**Arabidopsis thaliana seedling proteome after 16 h at 28 °C versus 21 °C**

Arabidopsis seedlings were moved to a high ambient temperature of 28 °C or kept at a control 21 °C, and whole-seedling proteins were compared after 16 hours. Warm but non-stressful temperatures trigger thermomorphogenesis, a growth response in which the hypocotyl elongates and leaves are held more upright. The study followed this response over a time course, together with changes in protein phosphorylation.

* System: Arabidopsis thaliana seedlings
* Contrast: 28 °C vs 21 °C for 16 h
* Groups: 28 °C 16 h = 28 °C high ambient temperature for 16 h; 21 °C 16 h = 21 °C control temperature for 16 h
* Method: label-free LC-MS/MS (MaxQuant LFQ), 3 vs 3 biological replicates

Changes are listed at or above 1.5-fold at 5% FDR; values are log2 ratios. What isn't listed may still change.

Of 1887 proteins compared, none was higher and 1 lower in “28 °C 16 h” than in “21 °C 16 h”.

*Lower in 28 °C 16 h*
* CHLH – Magnesium-chelatase subunit ChlH, chloroplastic: -2.0, 3/3 agree

Magnesium-chelatase subunit H catalyses the first committed step of chlorophyll synthesis, inserting magnesium into protoporphyrin IX, and also takes part in chloroplast-to-nucleus signalling. A lower level fits the reduced greening that often comes with growth at warm temperature.